## T-complex protein 1 subunit zeta (cct6a.L) in Xenopus laevis

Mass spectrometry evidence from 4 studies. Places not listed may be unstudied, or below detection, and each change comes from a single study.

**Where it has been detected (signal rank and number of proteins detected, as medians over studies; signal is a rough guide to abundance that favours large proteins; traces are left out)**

oocytes; no. 41 of 5100 (1 study)
D11 blastomere; no. 120 of 430 (1 study)
animal cap blastomeres; no. 180 of 740 (1 study)

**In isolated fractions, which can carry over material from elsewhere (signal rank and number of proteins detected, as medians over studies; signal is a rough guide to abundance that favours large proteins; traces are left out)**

egg extract, sucrose gradient fraction; no. 26 of 2000 (1 study)
D11 blastomere, aspirated subcellular portion; no. 140 of 1200 (1 study)